== NUP133 Nucleoporin 133, Sus scrofa ==

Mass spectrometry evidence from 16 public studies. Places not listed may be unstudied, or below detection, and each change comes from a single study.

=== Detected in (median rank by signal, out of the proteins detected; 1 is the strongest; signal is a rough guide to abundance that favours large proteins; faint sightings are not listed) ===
- granulosa cells: #570 of 3700 (2 studies, 250 to 880)
- endometrium: #1400 of 5100 (1 study)
- peripheral blood mononuclear cells: #1000 of 2800 (1 study)
- pancreatic ductal organoids: #1900 of 8300 (1 study)
- anterior pituitary cells: #1800 of 6400 (1 study)
- longissimus dorsi muscle: #1800 of 5100 (1 study)
- lung: #2400 of 6100 (1 study)
- jejunum: #1800 of 3500 (1 study)
- distal colon: #1800 of 3200 (1 study)
- pancreas: #2500 of 6000 (1 study)
- ileum: #2000 of 3300 (1 study)
- kidney: #2100 of 3300 (1 study)
- liver: #2800 of 5600 (1 study)
- left atrium: #2800 of 5200 (1 study)
- left ventricle: #2800 of 5000 (1 study)
- right ventricle: #2900 of 5000 (1 study)
- lung: #2900 of 4600 (1 study)
- right atrium: #3100 of 5200 (1 study)
- pituitary gland: #3800 of 6400 (1 study)

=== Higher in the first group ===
- Duchenne muscular dystrophy model (DMD exon 52 deletion) vs wild type, in skeletal muscle (tibialis cranialis) of 3.5-month-old pigs: 1.6× (n=3)